**Ctsh, Pro-cathepsin H, Rattus norvegicus**

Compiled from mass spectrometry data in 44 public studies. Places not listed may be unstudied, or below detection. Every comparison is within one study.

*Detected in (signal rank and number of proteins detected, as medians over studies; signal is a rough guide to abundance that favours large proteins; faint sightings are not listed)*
* dorsal striatum [rank 33 of 66 (1 study)]
* prefrontal cortex [rank 35 of 64 (1 study)]
* amygdala [rank 40 of 76 (1 study)]
* hypothalamus [rank 41 of 77 (1 study)]
* bone marrow mesenchymal stromal cells [rank 420 of 7300 (1 study)]
* bronchoalveolar lavage fluid [rank 110 of 470 (1 study)]
* urine [rank 260 of 1900 (1 study)]
* periodontal ligament [rank 100 of 190 (1 study)]
* kidney [rank 520 of 4000 (6 studies, 170 to 1500)]
* kidney tubules [rank 740 of 5900 (1 study)]
* NR8383 cells [rank 920 of 6000 (1 study)]
* cerebrospinal fluid [rank 290 of 480 (1 study)]
* lung [rank 1200 of 5100 (3 studies, 220 to 1300)]
* thymus [rank 1000 of 3800 (1 study)]
* liver [rank 1000 of 3000 (10 studies, middle half 980 to 1200)]
* primary hepatocytes [rank 910 of 2200 (1 study)]
* spleen [rank 1100 of 2600 (1 study)]
* right atrium [rank 1900 of 5700 (1 study)]
* atrial cardiomyocytes [rank 1700 of 4400 (1 study)]
* cardiomyocytes [rank 1900 of 4700 (2 studies, 1700 to 2100)]
* left atrium [rank 2200 of 5600 (1 study)]
* ovary [rank 1500 of 2400 (1 study)]
* submandibular gland [rank 2100 of 4700 (1 study)]
* testis [rank 1700 of 3000 (4 studies, 920 to 2300)]
* heart left ventricle [rank 1900 of 3300 (1 study)]
* spinal cord [rank 2400 of 4900 (3 studies, 1700 to 4300)]
* right ventricle [rank 2700 of 5300 (1 study)]
* glomerulus [rank 3100 of 6200 (1 study)]
* skeletal muscle [rank 2300 of 3400 (1 study)]
* heart [rank 3100 of 5400 (4 studies, 1900 to 4300)]
* left ventricle [rank 3200 of 5400 (1 study)]
* primitive heart tube [rank 3700 of 7100 (1 study)]
* trigeminal ganglion [rank 3100 of 4800 (1 study)]
* heart primordium [rank 4100 of 7200 (1 study)]
* neurointermediate lobe of pituitary [rank 4400 of 7300 (2 studies, 3800 to 5000)]

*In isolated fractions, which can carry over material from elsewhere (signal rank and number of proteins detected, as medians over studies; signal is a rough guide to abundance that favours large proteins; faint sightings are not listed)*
* outer renal cortex, depleted of abundant proteins [rank 89 of 1500 (1 study)]
* juxtamedullary renal cortex, depleted of abundant proteins [rank 110 of 1500 (1 study)]

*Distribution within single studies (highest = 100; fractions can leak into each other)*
* kidney 100, liver 25, spleen 22, lung 22, down to heart 3
* kidney 100, lung 39, testis 18, skeletal muscle 14
* microvascular fragment spheroids 100, angiotumoroids 23, tumor cell spheroids 20

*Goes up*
* NHE6 knockout vs wild type, in hippocampus of young (1.5-month-old) male rats: 1.4× (n=7)
* NHE6 knockout vs wild type, in hippocampus of 8.5-month-old male rats: 1.9× (n=7)
* 1 day of differentiation vs undifferentiated myoblasts, in membrane-enriched fraction of rat L6 myoblast cell line differentiated into myotubes: 1.6× (n=3)
* 3 days of differentiation vs undifferentiated myoblasts, in membrane-enriched fraction of rat L6 myoblast cell line differentiated into myotubes: 4.2× (n=3)
* 7-day myotubes vs undifferentiated myoblasts, in membrane-enriched fraction of rat L6 myoblast cell line differentiated into myotubes: 3.7× (n=3)

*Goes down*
* angiotumoroid (tumor cells plus microvascular fragments) vs microvascular fragment spheroid, in angiotumoroids of primary rat breast tumor cells co-cultured with adipose-derived microvascular fragments in low-attachment culture vs spheroids of rat adipose-derived microvascular fragments grown in low-attachment culture: 4.3× (n=4)
* bile acid diet (1% w/w, 10 days) vs control diet, in colonic epithelial cells isolated from male Wistar Munich rats: 1.6× (n=5)
* ZSF1 obese HFpEF vs WKY control, in liver of rats: 1.9× (n=5)

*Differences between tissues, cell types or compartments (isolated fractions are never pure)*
* brain vs liver, in Rattus norvegicus: quantified only in liver (n=3)
* kidney vs lung, in Rattus norvegicus: 5× higher (n=8, technical repeats)
* kidney vs liver, in Rattus norvegicus: 3.1× higher (n=3)
* tubules vs glomeruli, after ex vivo perifusion, in Rattus norvegicus: 11× higher (n=3)
* left atrium vs left ventricle, in heart tissue of rats: 2.7× higher (n=3)
* lung vs kidney, in Rattus norvegicus: 2.7× lower (n=4)
* leg muscle vs kidney, in Rattus norvegicus: 6.7× lower (n=4)
* testis vs kidney, in Rattus norvegicus: 5.5× lower (n=4)